== Haloacid dehalogenase-like hydrolase domain-containing protein 2 (HDHD2), Macaca mulatta ==

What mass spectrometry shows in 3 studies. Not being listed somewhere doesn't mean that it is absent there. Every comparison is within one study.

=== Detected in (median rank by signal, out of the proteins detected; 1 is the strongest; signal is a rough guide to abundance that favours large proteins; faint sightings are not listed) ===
* hippocampus; #600 of 5800 (1 study)
* pituitary gland; #740 of 7200 (1 study)
* supramarginal gyrus; #690 of 6200 (1 study)
* hypothalamus; #700 of 6100 (1 study)
* superior temporal gyrus; #810 of 6000 (1 study)
* dorsolateral prefrontal cortex; #370 of 1100 (1 study)
* entorhinal cortex; #400 of 1300 (1 study)
* primary visual cortex; #390 of 1200 (1 study)
* frontal pole; #910 of 6000 (1 study)
* aortic arch; #850 of 4800 (1 study)
* seminal plasma; #510 of 1600 (1 study)
* adrenal gland; #1100 of 7100 (1 study)
* carotid artery; #890 of 4500 (1 study)
* uterus; #1000 of 4800 (1 study)
* thymus; #1300 of 6800 (1 study)
* femoral vein; #990 of 3300 (1 study)
* skin of back; #1300 of 5300 (1 study)
* cecum; #1400 of 6500 (1 study)
* femoral artery; #1100 of 3500 (1 study)
* thyroid gland; #1300 of 5000 (1 study)
* heart; #1100 of 3300 (1 study)
* stomach; #1500 of 6600 (1 study)
* ovary; #1200 of 4400 (1 study)
* kidney; #1500 of 5900 (1 study)
* pancreas; #1500 of 5300 (1 study)
* spleen; #1700 of 6400 (1 study)
* skeletal muscle; #930 of 2000 (1 study)
* ileocecum; #1700 of 5300 (1 study)
* lung; #2400 of 6200 (1 study)
* duodenum; #2500 of 5900 (1 study)
* fallopian tube; #2700 of 6400 (1 study)
* liver; #3000 of 4900 (1 study)

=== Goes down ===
* aortic arch of female rhesus macaques | elderly (23-27 years) vs young adult (7-8 years) | 1.6× (n=4)